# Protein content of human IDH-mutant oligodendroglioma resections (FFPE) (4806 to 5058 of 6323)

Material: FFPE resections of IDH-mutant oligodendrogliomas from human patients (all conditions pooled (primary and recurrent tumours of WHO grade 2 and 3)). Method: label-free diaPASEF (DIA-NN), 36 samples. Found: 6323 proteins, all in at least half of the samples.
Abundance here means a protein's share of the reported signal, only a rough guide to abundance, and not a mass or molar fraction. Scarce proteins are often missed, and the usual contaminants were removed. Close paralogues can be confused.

ANLN (Anillin) [Q9NQW6]: 29 ppm, found in 25 of 36; GPCPD1 (Glycerophosphocholine phosphodiesterase GPCPD1) [Q9NPB8]: 29 ppm, found in 27 of 36; ADPGK (ADP-dependent glucokinase) [Q9BRR6]: 29 ppm; CNOT6L (CCR4-NOT transcription complex subunit 6-like) [Q96LI5]: 29 ppm, found in 33 of 36; NCOR2 (Nuclear receptor corepressor 2) [Q9Y618]: 29 ppm, found in 35 of 36; SHD (SH2 domain-containing adapter protein D) [Q96IW2]: 29 ppm, found in 27 of 36; MYCBP2 (E3 ubiquitin-protein ligase MYCBP2) [O75592]: 29 ppm, found in 35 of 36; ANKMY2 (Ankyrin repeat and MYND domain-containing protein 2) [Q8IV38]: 29 ppm, found in 35 of 36; CARMIL1 (F-actin-uncapping protein LRRC16A) [Q5VZK9]: 29 ppm, found in 31 of 36; ACSF2 (Medium-chain acyl-CoA ligase ACSF2, mitochondrial) [Q96CM8]: 29 ppm, found in 30 of 36; NAAA (N-acylethanolamine-hydrolyzing acid amidase) [Q02083]: 29 ppm, found in 28 of 36; RTL8B (Retrotransposon Gag-like protein 8B) [Q17RB0]: 29 ppm, found in 25 of 36; GPNMB (Transmembrane glycoprotein NMB) [Q14956]: 29 ppm, found in 33 of 36; IL6ST (Interleukin-6 receptor subunit beta) [P40189]: 29 ppm; DGKG (Diacylglycerol kinase gamma) [P49619]: 29 ppm, found in 35 of 36; CDK6 (Cyclin-dependent kinase 6) [Q00534]: 29 ppm, found in 31 of 36; INTS5 (Integrator complex subunit 5) [Q6P9B9]: 29 ppm, found in 31 of 36; MXRA5 (Matrix-remodeling-associated protein 5) [Q9NR99]: 29 ppm, found in 22 of 36; RNASEH2A (Ribonuclease H2 subunit A) [O75792]: 29 ppm, found in 25 of 36; TPBG (Trophoblast glycoprotein) [Q13641]: 29 ppm, found in 26 of 36; PALM2AKAP2 (PALM2-AKAP2 fusion protein) [Q9Y2D5]: 29 ppm, found in 35 of 36; TRMT61A (tRNA (adenine(58)-N(1))-methyltransferase catalytic subunit TRMT61A) [Q96FX7]: 29 ppm, found in 34 of 36; DENND1A (DENN domain-containing protein 1A) [Q8TEH3]: 29 ppm, found in 31 of 36; ARIH2 (E3 ubiquitin-protein ligase ARIH2) [O95376]: 29 ppm, found in 32 of 36; TNFAIP2 (Tumor necrosis factor alpha-induced protein 2) [Q03169]: 29 ppm, found in 25 of 36; RCL1 (RNA 3'-terminal phosphate cyclase-like protein) [Q9Y2P8]: 29 ppm, found in 35 of 36; PAM16 (Mitochondrial import inner membrane translocase subunit TIM16) [Q9Y3D7]: 29 ppm; CNOT2 (CCR4-NOT transcription complex subunit 2) [Q9NZN8]: 29 ppm, found in 34 of 36.
IGKV1-8 (Immunoglobulin kappa variable 1-8) [A0A0C4DH67]: 29 ppm, found in 31 of 36; MED23 (Mediator of RNA polymerase II transcription subunit 23) [Q9ULK4]: 29 ppm, found in 33 of 36; LARP6 (La-related protein 6) [Q9BRS8]: 29 ppm, found in 33 of 36; BRI3BP (BRI3-binding protein) [Q8WY22]: 29 ppm, found in 35 of 36; GOLGA1 (Golgin subfamily A member 1) [Q92805]: 29 ppm, found in 26 of 36; RNF11 (RING finger protein 11) [Q9Y3C5]: 29 ppm, found in 31 of 36; DYNC2H1 (Cytoplasmic dynein 2 heavy chain 1) [Q8NCM8]: 29 ppm; ADCK1 (AarF domain-containing protein kinase 1) [Q86TW2]: 29 ppm, found in 30 of 36; TTC39C (Tetratricopeptide repeat protein 39C) [Q8N584]: 29 ppm, found in 23 of 36; EFHD1 (EF-hand domain-containing protein D1) [Q9BUP0]: 29 ppm, found in 33 of 36; ERGIC3 (Endoplasmic reticulum-Golgi intermediate compartment protein 3) [Q9Y282]: 29 ppm, found in 31 of 36; PJA2 (E3 ubiquitin-protein ligase Praja-2) [O43164]: 29 ppm, found in 34 of 36; MBNL2 (Muscleblind-like protein 2) [Q5VZF2]: 29 ppm, found in 35 of 36; CDK2AP1 (Cyclin-dependent kinase 2-associated protein 1) [O14519]: 29 ppm, found in 28 of 36; MIX23 (Protein MIX23) [Q4VC31]: 29 ppm; FOXRED1 (FAD-dependent oxidoreductase domain-containing protein 1) [Q96CU9]: 29 ppm, found in 34 of 36; IGKV1-6 (Immunoglobulin kappa variable 1-6) [A0A0C4DH72]: 29 ppm, found in 28 of 36; DDX51 (ATP-dependent RNA helicase DDX51) [Q8N8A6]: 29 ppm, found in 32 of 36; PSEN1 (Presenilin-1) [P49768]: 29 ppm, found in 33 of 36; MDGA2 (MAM domain-containing glycosylphosphatidylinositol anchor protein 2) [Q7Z553]: 29 ppm, found in 31 of 36; TMEM132B (Transmembrane protein 132B) [Q14DG7]: 29 ppm, found in 31 of 36; SIPA1L1 (Signal-induced proliferation-associated 1-like protein 1) [O43166]: 29 ppm, found in 35 of 36; WDR3 (WD repeat-containing protein 3) [Q9UNX4]: 29 ppm, found in 32 of 36; BLTP1 (Bridge-like lipid transfer protein family member 1) [Q2LD37]: 29 ppm, found in 34 of 36; FAM234A (Protein FAM234A) [Q9H0X4]: 29 ppm, found in 35 of 36; TUSC2 (Tumor suppressor candidate 2) [O75896]: 28 ppm, found in 30 of 36; ALKBH5 (RNA demethylase ALKBH5) [Q6P6C2]: 28 ppm, found in 33 of 36; MAPK7 (Mitogen-activated protein kinase 7) [Q13164]: 28 ppm, found in 33 of 36.
PEX10 (Peroxisome biogenesis factor 10) [O60683]: 28 ppm, found in 21 of 36; DSCAML1 (Cell adhesion molecule DSCAML1) [Q8TD84]: 28 ppm, found in 28 of 36; REPS2 (RalBP1-associated Eps domain-containing protein 2) [Q8NFH8]: 28 ppm, found in 34 of 36; JMJD7 (Bifunctional peptidase and (3S)-lysyl hydroxylase JMJD7) [P0C870]: 28 ppm; PDCD11 (Protein RRP5 homolog) [Q14690]: 28 ppm, found in 32 of 36; HEBP2 (Heme-binding protein 2) [Q9Y5Z4]: 28 ppm; TRIM14 (Tripartite motif-containing protein 14) [Q14142]: 28 ppm, found in 24 of 36; STXBP5 (Syntaxin-binding protein 5) [Q5T5C0]: 28 ppm, found in 25 of 36; SLIT1 (Slit homolog 1 protein) [O75093]: 28 ppm, found in 24 of 36; TEAD1 (Transcriptional enhancer factor TEF-1) [P28347]: 28 ppm, found in 30 of 36; CCDC86 (Coiled-coil domain-containing protein 86) [Q9H6F5]: 28 ppm, found in 33 of 36; TLK2 (Serine/threonine-protein kinase tousled-like 2) [Q86UE8]: 28 ppm, found in 31 of 36; EIF2B5 (Translation initiation factor eIF2B subunit epsilon) [Q13144]: 28 ppm, found in 27 of 36; PPCS (Phosphopantothenate--cysteine ligase) [Q9HAB8]: 28 ppm, found in 28 of 36; PECAM1 (Platelet endothelial cell adhesion molecule) [P16284]: 28 ppm, found in 32 of 36; WDR35 (WD repeat-containing protein 35) [Q9P2L0]: 28 ppm, found in 28 of 36; POLR2I (DNA-directed RNA polymerase II subunit RPB9) [P36954]: 28 ppm, found in 32 of 36; ACAD10 (Acyl-CoA dehydrogenase family member 10) [Q6JQN1]: 28 ppm, found in 34 of 36; LMF1 (Lipase maturation factor 1) [Q96S06]: 28 ppm, found in 24 of 36; KCNA1 (Potassium voltage-gated channel subfamily A member 1) [Q09470]: 28 ppm, found in 26 of 36; GBP2 (Guanylate-binding protein 2) [P32456]: 28 ppm, found in 23 of 36; ZDHHC5 (Palmitoyltransferase ZDHHC5) [Q9C0B5]: 28 ppm, found in 32 of 36; SLC33A1 (Acetyl-coenzyme A transporter 1) [O00400]: 28 ppm, found in 27 of 36; WDR12 (Ribosome biogenesis protein WDR12) [Q9GZL7]: 28 ppm, found in 33 of 36; NEU1 (Sialidase-1) [Q99519]: 28 ppm, found in 25 of 36; HERC2 (E3 ubiquitin-protein ligase HERC2) [O95714]: 28 ppm, found in 35 of 36; HMOX1 (Heme oxygenase 1) [P09601]: 28 ppm, found in 22 of 36; FNDC3A (Fibronectin type-III domain-containing protein 3A) [Q9Y2H6]: 28 ppm, found in 30 of 36.
PHIP (PH-interacting protein) [Q8WWQ0]: 28 ppm; RMDN2 (Regulator of microtubule dynamics protein 2) [Q96LZ7]: 28 ppm, found in 27 of 36; VPS13D (Intermembrane lipid transfer protein VPS13D) [Q5THJ4]: 28 ppm, found in 35 of 36; RAPH1 (Ras-associated and pleckstrin homology domains-containing protein 1) [Q70E73]: 28 ppm, found in 34 of 36; ADGRB3 (Adhesion G protein-coupled receptor B3) [O60242]: 28 ppm, found in 32 of 36; PTCD1 (Pentatricopeptide repeat-containing protein 1, mitochondrial) [O75127]: 28 ppm, found in 24 of 36; GALK2 (N-acetylgalactosamine kinase) [Q01415]: 28 ppm, found in 34 of 36; HAPLN4 (Hyaluronan and proteoglycan link protein 4) [Q86UW8]: 28 ppm, found in 26 of 36; RAB33A (Ras-related protein Rab-33A) [Q14088]: 28 ppm, found in 25 of 36; LRRC4C (Leucine-rich repeat-containing protein 4C) [Q9HCJ2]: 28 ppm, found in 30 of 36; MAP2K7 (Dual specificity mitogen-activated protein kinase kinase 7) [O14733]: 28 ppm, found in 34 of 36; DPF2 (Zinc finger protein ubi-d4) [Q92785]: 28 ppm, found in 27 of 36; DENND5B (DENN domain-containing protein 5B) [Q6ZUT9]: 28 ppm, found in 30 of 36; C12orf57 (Protein C10) [Q99622]: 28 ppm, found in 33 of 36; BYSL (Bystin) [Q13895]: 28 ppm; EXOSC7 (Exosome complex component RRP42) [Q15024]: 28 ppm, found in 32 of 36; STRIP1 (Striatin-interacting protein 1) [Q5VSL9]: 28 ppm, found in 27 of 36; PTPN12 (Tyrosine-protein phosphatase non-receptor type 12) [Q05209]: 28 ppm; PTPRN2 (Receptor-type tyrosine-protein phosphatase N2) [Q92932]: 28 ppm, found in 29 of 36; ADCY5 (Adenylate cyclase type 5) [O95622]: 28 ppm, found in 34 of 36; CHUK (Inhibitor of nuclear factor kappa-B kinase subunit alpha) [O15111]: 28 ppm; NOTCH1 (Neurogenic locus notch homolog protein 1) [P46531]: 28 ppm, found in 25 of 36; IFT27 (Intraflagellar transport protein 27 homolog) [Q9BW83]: 28 ppm; MATN2 (Matrilin-2) [O00339]: 28 ppm, found in 22 of 36; MCUR1 (Mitochondrial calcium uniporter regulator 1) [Q96AQ8]: 28 ppm, found in 35 of 36; HACL1 (2-hydroxyacyl-CoA lyase 1) [Q9UJ83]: 28 ppm, found in 34 of 36; TFIP11 (Tuftelin-interacting protein 11) [Q9UBB9]: 28 ppm, found in 31 of 36; LHFPL3 (LHFPL tetraspan subfamily member 3 protein) [Q86UP9]: 28 ppm, found in 19 of 36.
HID1 (Protein HID1) [Q8IV36]: 28 ppm, found in 24 of 36; PDK2 ([Pyruvate dehydrogenase (acetyl-transferring)] kinase isozyme 2, mitochondrial) [Q15119]: 28 ppm, found in 35 of 36; ELP6 (Elongator complex protein 6) [Q0PNE2]: 28 ppm, found in 34 of 36; STAMBP (STAM-binding protein) [O95630]: 28 ppm, found in 30 of 36; FAIM2 (Protein lifeguard 2) [Q9BWQ8]: 28 ppm, found in 34 of 36; UTP20 (Small subunit processome component 20 homolog) [O75691]: 28 ppm, found in 30 of 36; PDCL3 (Phosducin-like protein 3) [Q9H2J4]: 28 ppm, found in 32 of 36; MACROD2 (ADP-ribose glycohydrolase MACROD2) [A1Z1Q3]: 28 ppm, found in 30 of 36; CWC22 (Pre-mRNA-splicing factor CWC22 homolog) [Q9HCG8]: 28 ppm, found in 35 of 36; IRAK1 (Interleukin-1 receptor-associated kinase 1) [P51617]: 28 ppm, found in 33 of 36; YIPF5 (Protein YIPF5) [Q969M3]: 28 ppm, found in 35 of 36; FRMD4A (FERM domain-containing protein 4A) [Q9P2Q2]: 28 ppm; ITIH3 (Inter-alpha-trypsin inhibitor heavy chain H3) [Q06033]: 28 ppm, found in 22 of 36; AGTPBP1 (Cytosolic carboxypeptidase 1) [Q9UPW5]: 27 ppm, found in 30 of 36; RGN (Regucalcin) [Q15493]: 27 ppm, found in 32 of 36; TMEM87A (Transmembrane protein 87A) [Q8NBN3]: 27 ppm, found in 32 of 36; GMPR (GMP reductase 1) [P36959]: 27 ppm, found in 34 of 36; NOLC1 (Nucleolar and coiled-body phosphoprotein 1) [Q14978]: 27 ppm; TP53BP2 (Apoptosis-stimulating of p53 protein 2) [Q13625]: 27 ppm; SLC39A14 (Metal cation symporter ZIP14) [Q15043]: 27 ppm, found in 31 of 36; MPP7 (MAGUK p55 subfamily member 7) [Q5T2T1]: 27 ppm, found in 26 of 36; AP3S1 (AP-3 complex subunit sigma-1) [Q92572]: 27 ppm, found in 35 of 36; CPM (Carboxypeptidase M) [P14384]: 27 ppm, found in 32 of 36; SLC25A27 (Mitochondrial uncoupling protein 4) [O95847]: 27 ppm, found in 23 of 36; PSTPIP1 (Proline-serine-threonine phosphatase-interacting protein 1) [O43586]: 27 ppm, found in 33 of 36; CNOT11 (CCR4-NOT transcription complex subunit 11) [Q9UKZ1]: 27 ppm, found in 32 of 36; NYAP1 (Neuronal tyrosine-phosphorylated phosphoinositide-3-kinase adapter 1) [Q6ZVC0]: 27 ppm, found in 24 of 36; SYVN1 (E3 ubiquitin-protein ligase synoviolin) [Q86TM6]: 27 ppm, found in 23 of 36.
SENP8 (Sentrin-specific protease 8) [Q96LD8]: 27 ppm, found in 35 of 36; CDKAL1 (Threonylcarbamoyladenosine tRNA methylthiotransferase) [Q5VV42]: 27 ppm, found in 29 of 36; ARL2BP (ADP-ribosylation factor-like protein 2-binding protein) [Q9Y2Y0]: 27 ppm, found in 24 of 36; KIFAP3 (Kinesin-associated protein 3) [Q92845]: 27 ppm, found in 26 of 36; YOD1 (Ubiquitin thioesterase OTU1) [Q5VVQ6]: 27 ppm; PRKAG2 (5'-AMP-activated protein kinase subunit gamma-2) [Q9UGJ0]: 27 ppm, found in 30 of 36; PLEKHA1 (Pleckstrin homology domain-containing family A member 1) [Q9HB21]: 27 ppm, found in 25 of 36; TUBGCP4 (Gamma-tubulin complex component 4) [Q9UGJ1]: 27 ppm; SLC1A1 (Excitatory amino acid transporter 3) [P43005]: 27 ppm, found in 32 of 36; KPNA4 (Importin subunit alpha-3) [O00629]: 27 ppm; CCDC90B (Coiled-coil domain-containing protein 90B, mitochondrial) [Q9GZT6]: 27 ppm, found in 31 of 36; SPNS1 (Protein spinster homolog 1) [Q9H2V7]: 27 ppm, found in 34 of 36; STAM2 (Signal transducing adapter molecule 2) [O75886]: 27 ppm, found in 22 of 36; UAP1 (UDP-N-acetylhexosamine pyrophosphorylase) [Q16222]: 27 ppm; MLC1 (Membrane protein MLC1) [Q15049]: 27 ppm, found in 27 of 36; PRKAA2 (5'-AMP-activated protein kinase catalytic subunit alpha-2) [P54646]: 27 ppm, found in 22 of 36; SUGCT (Succinyl-CoA:glutarate CoA-transferase) [Q9HAC7]: 27 ppm, found in 29 of 36; MMTAG2 (Multiple myeloma tumor-associated protein 2) [Q9BU76]: 27 ppm, found in 28 of 36; PPIL4 (Peptidyl-prolyl cis-trans isomerase-like 4) [Q8WUA2]: 27 ppm, found in 34 of 36; CENPB (Major centromere autoantigen B) [P07199]: 27 ppm, found in 32 of 36; PCDH9 (Protocadherin-9) [Q9HC56]: 27 ppm, found in 27 of 36; PPP1R3F (Protein phosphatase 1 regulatory subunit 3F) [Q6ZSY5]: 27 ppm, found in 33 of 36; AAMP (Angio-associated migratory cell protein) [Q13685]: 27 ppm, found in 31 of 36; SASH1 (SAM and SH3 domain-containing protein 1) [O94885]: 27 ppm, found in 33 of 36; CMTM5 (CKLF-like MARVEL transmembrane domain-containing protein 5) [Q96DZ9]: 27 ppm, found in 30 of 36; CPEB3 (Cytoplasmic polyadenylation element-binding protein 3) [Q8NE35]: 27 ppm, found in 25 of 36; POP7 (Ribonuclease P protein subunit p20) [O75817]: 27 ppm, found in 27 of 36; SMARCA1 (SWI/SNF-related matrix-associated actin-dependent regulator of chromatin subfamily A member 1) [P28370]: 27 ppm, found in 30 of 36.
RCCD1 (RCC1 domain-containing protein 1) [A6NED2]: 27 ppm, found in 28 of 36; PLEKHB1 (Pleckstrin homology domain-containing family B member 1) [Q9UF11]: 27 ppm, found in 32 of 36; GGCX (Vitamin K-dependent gamma-carboxylase) [P38435]: 27 ppm, found in 32 of 36; RAB9B (Ras-related protein Rab-9B) [Q9NP90]: 27 ppm, found in 33 of 36; HOGA1 (4-hydroxy-2-oxoglutarate aldolase, mitochondrial) [Q86XE5]: 27 ppm, found in 29 of 36; JUP (Junction plakoglobin) [P14923]: 27 ppm; LYPLA2 (Acyl-protein thioesterase 2) [O95372]: 27 ppm, found in 32 of 36; SLC9A1 (Sodium/hydrogen exchanger 1) [P19634]: 27 ppm, found in 29 of 36; INTS14 (Integrator complex subunit 14) [Q96SY0]: 27 ppm, found in 31 of 36; ERGIC2 (Endoplasmic reticulum-Golgi intermediate compartment protein 2) [Q96RQ1]: 27 ppm, found in 34 of 36; PARD3 (Partitioning defective 3 homolog) [Q8TEW0]: 27 ppm, found in 34 of 36; BBS2 (BBSome complex member BBS2) [Q9BXC9]: 27 ppm, found in 33 of 36; USP42 (Ubiquitin carboxyl-terminal hydrolase 42) [Q9H9J4]: 27 ppm, found in 22 of 36; PCBP4 (Poly(rC)-binding protein 4) [P57723]: 27 ppm, found in 34 of 36; C6orf136 (Uncharacterized protein C6orf136) [Q5SQH8]: 27 ppm, found in 34 of 36; RFC3 (Replication factor C subunit 3) [P40938]: 27 ppm; ARMCX1 (Armadillo repeat-containing X-linked protein 1) [Q9P291]: 27 ppm, found in 33 of 36; PPWD1 (Peptidylprolyl isomerase domain and WD repeat-containing protein 1) [Q96BP3]: 27 ppm, found in 32 of 36; AKAP1 (A-kinase anchor protein 1, mitochondrial) [Q92667]: 27 ppm; LARP4 (La-related protein 4) [Q71RC2]: 27 ppm, found in 29 of 36; PGP (Glycerol-3-phosphate phosphatase) [A6NDG6]: 27 ppm; HCN2 (Potassium/sodium hyperpolarization-activated cyclic nucleotide-gated channel 2) [Q9UL51]: 27 ppm, found in 30 of 36; ERCC2 (General transcription and DNA repair factor IIH helicase subunit XPD) [P18074]: 27 ppm, found in 32 of 36; IRF2BP2 (Interferon regulatory factor 2-binding protein 2) [Q7Z5L9]: 27 ppm, found in 34 of 36; SPG11 (Spatacsin) [Q96JI7]: 27 ppm, found in 34 of 36; DLL3 (Delta-like protein 3) [Q9NYJ7]: 27 ppm, found in 28 of 36; METTL26 (Methyltransferase-like 26) [Q96S19]: 27 ppm, found in 34 of 36; ANAPC7 (Anaphase-promoting complex subunit 7) [Q9UJX3]: 27 ppm, found in 31 of 36.
CLIC2 (Chloride intracellular channel protein 2) [O15247]: 27 ppm, found in 27 of 36; DIDO1 (Death-inducer obliterator 1) [Q9BTC0]: 26 ppm, found in 33 of 36; PIEZO1 (Piezo-type mechanosensitive ion channel component 1) [Q92508]: 26 ppm, found in 34 of 36; LPL (Lipoprotein lipase) [P06858]: 26 ppm, found in 28 of 36; GM2A (Ganglioside GM2 activator) [P17900]: 26 ppm, found in 33 of 36; WDR54 (WD repeat-containing protein 54) [Q9H977]: 26 ppm, found in 31 of 36; RBPJ (Recombining binding protein suppressor of hairless) [Q06330]: 26 ppm, found in 34 of 36; RINT1 (RAD50-interacting protein 1) [Q6NUQ1]: 26 ppm, found in 32 of 36; CDH6 (Cadherin-6) [P55285]: 26 ppm, found in 34 of 36; CHST14 (Carbohydrate sulfotransferase 14) [Q8NCH0]: 26 ppm, found in 22 of 36; RGS10 (Regulator of G-protein signaling 10) [O43665]: 26 ppm, found in 34 of 36; RBM26 (RNA-binding protein 26) [Q5T8P6]: 26 ppm; URB1 (Nucleolar pre-ribosomal-associated protein 1) [O60287]: 26 ppm, found in 28 of 36; ALOX5 (Polyunsaturated fatty acid 5-lipoxygenase) [P09917]: 26 ppm, found in 25 of 36; PISD (Phosphatidylserine decarboxylase proenzyme, mitochondrial) [Q9UG56]: 26 ppm, found in 31 of 36; PPAN (Suppressor of SWI4 1 homolog) [Q9NQ55]: 26 ppm, found in 29 of 36; CERS2 (Ceramide synthase 2) [Q96G23]: 26 ppm, found in 33 of 36; ABLIM3 (Actin-binding LIM protein 3) [O94929]: 26 ppm, found in 33 of 36; MOCS1 (Molybdenum cofactor biosynthesis protein 1) [Q9NZB8]: 26 ppm, found in 35 of 36; HDHD3 (Haloacid dehalogenase-like hydrolase domain-containing protein 3) [Q9BSH5]: 26 ppm, found in 28 of 36; BPI (Bactericidal permeability-increasing protein) [P17213]: 26 ppm, found in 22 of 36; SMARCA2 (SWI/SNF-related matrix-associated actin-dependent regulator of chromatin subfamily A member 2) [P51531]: 26 ppm; TRPT1 (tRNA 2'-phosphotransferase 1) [Q86TN4]: 26 ppm, found in 35 of 36; RRP8 (Ribosomal RNA-processing protein 8) [O43159]: 26 ppm, found in 34 of 36; BPTF (Nucleosome-remodeling factor subunit BPTF) [Q12830]: 26 ppm, found in 35 of 36; ASTN2 (Astrotactin-2) [O75129]: 26 ppm, found in 35 of 36; TTI1 (TELO2-interacting protein 1 homolog) [O43156]: 26 ppm, found in 33 of 36; CDH4 (Cadherin-4) [P55283]: 26 ppm, found in 26 of 36.
GFRA2 (GDNF family receptor alpha-2) [O00451]: 26 ppm, found in 24 of 36; TRAPPC14 (Trafficking protein particle complex subunit 14) [Q8WVR3]: 26 ppm, found in 30 of 36; CDK14 (Cyclin-dependent kinase 14) [O94921]: 26 ppm, found in 23 of 36; ARHGAP26 (Rho GTPase-activating protein 26) [Q9UNA1]: 26 ppm, found in 26 of 36; RPP30 (Ribonuclease P protein subunit p30) [P78346]: 26 ppm, found in 32 of 36; ORC4 (Origin recognition complex subunit 4) [O43929]: 26 ppm, found in 30 of 36; MST1 (Hepatocyte growth factor-like protein) [P26927]: 26 ppm, found in 20 of 36; NECAB1 (N-terminal EF-hand calcium-binding protein 1) [Q8N987]: 26 ppm, found in 23 of 36; AKR7A3 (Aldo-keto reductase family 7 member A3) [O95154]: 26 ppm, found in 31 of 36; DAAM1 (Disheveled-associated activator of morphogenesis 1) [Q9Y4D1]: 26 ppm, found in 23 of 36; ERAP2 (Endoplasmic reticulum aminopeptidase 2) [Q6P179]: 26 ppm, found in 24 of 36; MICU3 (Calcium uptake protein 3, mitochondrial) [Q86XE3]: 26 ppm, found in 28 of 36; SLC20A2 (Sodium-dependent phosphate transporter 2) [Q08357]: 26 ppm, found in 34 of 36; FTSJ3 (pre-rRNA 2'-O-ribose RNA methyltransferase FTSJ3) [Q8IY81]: 26 ppm, found in 26 of 36; FRRS1L (DOMON domain-containing protein FRRS1L) [Q9P0K9]: 26 ppm, found in 21 of 36; ABLIM2 (Actin-binding LIM protein 2) [Q6H8Q1]: 26 ppm, found in 30 of 36; S100A16 (Protein S100-A16) [Q96FQ6]: 26 ppm, found in 33 of 36; COMMD8 (COMM domain-containing protein 8) [Q9NX08]: 26 ppm, found in 34 of 36; EHHADH (Peroxisomal bifunctional enzyme) [Q08426]: 26 ppm, found in 28 of 36; KLKB1 (Plasma kallikrein) [P03952]: 26 ppm, found in 26 of 36; OXNAD1 (Oxidoreductase NAD-binding domain-containing protein 1) [Q96HP4]: 26 ppm, found in 33 of 36; PEX26 (Peroxisome assembly protein 26) [Q7Z412]: 26 ppm, found in 31 of 36; ARHGEF10L (Rho guanine nucleotide exchange factor 10-like protein) [Q9HCE6]: 26 ppm, found in 30 of 36; CEP250 (Centrosome-associated protein CEP250) [Q9BV73]: 26 ppm, found in 25 of 36; CPN2 (Carboxypeptidase N subunit 2) [P22792]: 26 ppm, found in 24 of 36; RFX5 (DNA-binding protein RFX5) [P48382]: 26 ppm, found in 31 of 36; INPP5A (Inositol polyphosphate-5-phosphatase A) [Q14642]: 26 ppm, found in 24 of 36; SYT12 (Synaptotagmin-12) [Q8IV01]: 26 ppm, found in 21 of 36.
TCF20 (Transcription factor 20) [Q9UGU0]: 26 ppm, found in 27 of 36.